**OLFML3 – Olfactomedin-like protein 3 in Homo sapiens (entries 1 to 155 of 310)**

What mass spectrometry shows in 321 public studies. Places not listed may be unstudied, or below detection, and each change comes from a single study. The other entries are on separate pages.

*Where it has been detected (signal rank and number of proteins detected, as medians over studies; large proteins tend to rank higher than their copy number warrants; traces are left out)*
- dentin | rank 20 of 120 (1 study)
- choroid plexus organoids | rank 220 of 6300 (1 study)
- meninges | rank 190 of 2800 (2 studies, 48 to 330)
- lens capsule | rank 94 of 680 (2 studies, 92 to 95)
- dermis | rank 190 of 1800 (2 studies, 110 to 260)
- trigeminal ganglion | rank 210 of 2300 (1 study)
- tooth dentine | rank 49 of 120 (1 study)
- amniotic fluid | rank 200 of 1700 (2 studies, 180 to 220)
- aortic valve | rank 300 of 3800 (1 study)
- articular cartilage | rank 300 of 3800 (2 studies, 170 to 430)
- nasal mucosa | rank 350 of 4000 (1 study)
- ovary | rank 270 of 2300 (1 study)
- breast | rank 290 of 2300 (6 studies, 260 to 1100)
- stem cell-derived cardiomyocyte aggregates | rank 380 of 4000 (1 study)
- uterosacral ligament | rank 220 of 870 (1 study)
- dental pulp | rank 220 of 870 (1 study)
- skull | rank 510 of 4200 (2 studies, 230 to 780)
- skin | rank 400 of 2400 (12 studies, middle half 330 to 630)
- midbrain organoids | rank 650 of 6300 (1 study)
- urinary bladder | rank 570 of 4600 (1 study)
- thoracic aorta | rank 710 of 6800 (1 study)
- sural nerve | rank 280 of 920 (1 study)
- iPSC-derived cardioids | rank 650 of 4600 (1 study)
- skull bone marrow | rank 640 of 4300 (1 study)
- follicular fluid | rank 310 of 980 (1 study)
- olfactory mucosa | rank 580 of 3300 (1 study)
- breast lobules | rank 330 of 900 (1 study)
- meningioma | rank 460 of 1600 (2 studies, 92 to 820)
- mitral valve | rank 500 of 1900 (2 studies, 250 to 740)
- muscle-tendon tissue | rank 630 of 3000 (1 study)
- melanoma tumor | rank 630 of 2700 (1 study)
- cerebrospinal fluid | rank 370 of 910 (18 studies, middle half 280 to 430)
- melanoma | rank 1000 of 6100 (2 studies, 940 to 1100)
- outer annulus fibrosus | rank 510 of 1500 (1 study)
- mammary gland | rank 410 of 950 (1 study)
- femoral artery | rank 820 of 3600 (1 study)
- pancreatic tumor stroma | rank 610 of 1900 (1 study)
- temporal artery | rank 910 of 4200 (1 study)
- left ventricle myocardium | rank 770 of 2800 (1 study)
- Ewing sarcoma xenograft tumors (Homo sapiens with Mus musculus) | rank 1100 of 5600 (1 study)
- vitreous humor | rank 350 of 600 (2 studies, 340 to 370)
- lung | rank 840 of 3400 (7 studies, 670 to 1900)
- right atrial appendage | rank 920 of 3900 (1 study)
- sonicate fluid | rank 770 of 2700 (1 study)
- pancreatic stroma | rank 690 of 2000 (1 study)
- ovarian carcinoma | rank 1000 of 4400 (1 study)
- blood plasma | rank 460 of 840 (1 study)
- synovial membrane | rank 1400 of 7000 (1 study)
- aqueous humor | rank 580 of 1100 (3 studies, 360 to 670)
- iris | rank 920 of 2800 (1 study)
- prostate | rank 920 of 2500 (4 studies, 220 to 1700)
- left atrium | rank 1400 of 5300 (1 study)
- anus | rank 970 of 2600 (1 study)
- kidney | rank 1400 of 5400 (2 studies, 1300 to 1600)
- intervertebral disc (Homo sapiens with Mycobacterium tuberculosis) | rank 720 of 1400 (1 study)
- adrenal gland | rank 1600 of 6900 (2 studies, 1000 to 2200)
- pancreatic tumor | rank 1400 of 5100 (4 studies, 1100 to 1700)
- bile duct | rank 1100 of 2800 (2 studies, 520 to 1600)
- right atrium | rank 1500 of 5200 (2 studies, 1300 to 1700)
- carotid atherosclerotic plaque | rank 1400 of 4400 (1 study)
- left atrial appendage | rank 990 of 2200 (1 study)
- lentoid bodies | rank 2000 of 8700 (1 study)
- oral squamous cell carcinoma | rank 1500 of 4600 (1 study)
- anterior lens capsule | rank 1700 of 5500 (1 study)
- tumor | rank 1800 of 6200 (1 study)
- kidney tubulointerstitium | rank 1900 of 6800 (1 study)
- thyroid gland | rank 1500 of 4100 (2 studies, 1100 to 1900)
- fibroblastic foci | rank 1200 of 2700 (1 study)
- colon | rank 1800 of 5800 (2 studies)
- visceral adipose tissue | rank 1100 of 2300 (1 study)
- cerebral organoids | rank 2000 of 6800 (4 studies, 950 to 5000)
- trophectoderm-like cells | rank 2200 of 8600 (1 study)
- surgical drain fluid | rank 990 of 1700 (1 study)
- ovarian tumor | rank 2100 of 7300 (3 studies, 1600 to 2400)
- seminal vesicle | rank 1100 of 1800 (1 study)
- subcutaneous adipose tissue | rank 1700 of 4800 (2 studies, 1700 to 1800)
- breast tumor | rank 1400 of 3200 (5 studies, 750 to 2000)
- medulloblastoma tumor | rank 2400 of 8300 (1 study)
- 3D bone model | rank 1500 of 3300 (1 study)
- pancreatic neuroendocrine neoplasm | rank 2300 of 7000 (1 study)
- occipital artery | rank 1800 of 4200 (1 study)
- thyroid | rank 1200 of 1900 (1 study)
- microglia | rank 2300 of 7200 (1 study)
- pleura | rank 2100 of 5500 (1 study)
- pancreas | rank 2200 of 6300 (2 studies, 1700 to 2700)
- liver metastasis | rank 2400 of 7000 (1 study)
- medulloblastoma | rank 2600 of 7700 (2 studies, 2400 to 2800)
- heart | rank 2000 of 4300 (2 studies, 1200 to 2900)
- skeletal muscle | rank 1900 of 3800 (4 studies, 1600 to 2200)
- T47D cells | rank 2200 of 5200 (2 studies, 2200 to 2300)
- colon submucosa/wall | rank 1700 of 3000 (1 study)
- kidney tubules | rank 2200 of 5000 (1 study)
- left ventricle | rank 2300 of 5000 (3 studies, 1800 to 2900)
- craniopharyngioma | rank 1900 of 3600 (1 study)
- carotid artery | rank 1500 of 2200 (1 study)
- colorectal tumor | rank 3200 of 10000 (1 study)
- kidney cortex | rank 2200 of 4600 (2 studies, 2000 to 2400)
- lung tumor | rank 2700 of 6600 (3 studies, 1600 to 2700)
- liver spheroids | rank 2600 of 5900 (1 study)
- brain microvascular endothelial cells | rank 2100 of 4000 (1 study)
- iPSC-derived cardiomyocytes | rank 3200 of 8500 (2 studies, 2300 to 4000)
- exocrine pancreas parenchyma | rank 1700 of 2500 (1 study)
- embryonic stem cells | rank 3000 of 7200 (3 studies, 2400 to 6200)
- metastatic pancreatic ductal adenocarcinoma tumor | rank 2900 of 7000 (1 study)
- iPSC-derived cardiomyocyte differentiation culture | rank 2300 of 4400 (1 study)
- retinal pigment epithelium | rank 3000 of 7100 (1 study)
- cerebellum | rank 2200 of 3800 (1 study)
- cardiac organoids | rank 2200 of 3700 (1 study)
- H9 embryonic stem cells | rank 2500 of 4600 (1 study)
- NT2-D1 cells | rank 2600 of 4800 (1 study)
- MO3.13 cells | rank 2100 of 3200 (1 study)
- germinal vesicle oocytes | rank 3000 of 6000 (1 study)
- liver | rank 2700 of 4700 (9 studies, middle half 2600 to 3100)
- interventricular septum | rank 2900 of 5400 (1 study)
- paraganglioma | rank 2300 of 3500 (1 study)
- dermal fibroblasts | rank 2900 of 5300 (2 studies, 2900 to 3000)
- olfactory bulb | rank 2300 of 3300 (1 study)
- CD4+CCR6+ T cells | rank 2800 of 5000 (1 study)
- tonsil | rank 2900 of 5000 (1 study)
- iPSC-derived macrophages | rank 3900 of 9100 (1 study)
- colon mucosa | rank 2700 of 4200 (3 studies, 1800 to 3300)
- IMR-90 cells | rank 3600 of 7500 (1 study)
- embryoid bodies | rank 3000 of 4700 (1 study)
- white matter | rank 3700 of 6900 (1 study)
- Hs 578T cells | rank 3300 of 5500 (1 study)
- exocrine pancreas | rank 3700 of 6700 (1 study)
- mesenchymal stem cells | rank 3800 of 7200 (2 studies, 2800 to 4900)
- soleus muscle | rank 3500 of 5800 (1 study)
- iPSC-derived astrocytes (Homo sapiens with JC polyomavirus) | rank 4000 of 7600 (1 study)
- Burkitt lymphoma tumor | rank 3200 of 4900 (1 study)
- myocardium | rank 3700 of 6000 (1 study)
- head and neck squamous cell carcinoma tumor | rank 4600 of 9200 (1 study)
- stem cell-derived cerebral organoids | rank 3600 of 5600 (1 study)
- glioblastoma | rank 4400 of 8300 (2 studies, 2800 to 6000)
- induced pluripotent stem cells | rank 4200 of 7500 (6 studies, 3100 to 4700)
- fibroblasts (Homo sapiens with Murine respirovirus) | rank 4200 of 7300 (1 study)
- iPS cells | rank 4200 of 7100 (2 studies, 2400 to 6000)
- iPSC-derived midbrain progenitor cells | rank 4000 of 6700 (1 study)
- HFFF-TERT fibroblasts | rank 3800 of 5700 (1 study)
- fibroblasts | rank 4300 of 7300 (3 studies, 2200 to 4400)
- synovial fibroblasts | rank 3900 of 6000 (1 study)
- HFFF-TERT fibroblasts (Homo sapiens with Human betaherpesvirus 5) | rank 4100 of 6200 (1 study)
- HFFF-TERT fibroblasts (Homo sapiens with human cytomegalovirus) | rank 4500 of 7300 (1 study)
- cultured adipocytes | rank 4000 of 6000 (1 study)
- blood outgrowth endothelial cells | rank 4800 of 8300 (1 study)
- pancreatic islets | rank 4500 of 6900 (1 study)
- 1BR3-hTERT cells | rank 4700 of 7400 (1 study)
- HFFF2 cells | rank 4600 of 6700 (1 study)
- Merkel cell carcinoma xenograft tumor (Homo sapiens with Mus musculus) | rank 5900 of 11000 (1 study)
- prefrontal cortex | rank 5300 of 8500 (1 study)
- mesangial cells | rank 4800 of 6800 (1 study)
- foreskin fibroblasts | rank 5500 of 9000 (1 study)
- liver endothelial cells | rank 5800 of 8400 (1 study)

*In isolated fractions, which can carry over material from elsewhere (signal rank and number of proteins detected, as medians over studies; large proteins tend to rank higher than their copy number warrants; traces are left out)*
- ASC52telo cells, extracellular vesicles | rank 55 of 3700 (1 study)
- amniotic epithelial cells, culture medium | rank 36 of 890 (1 study)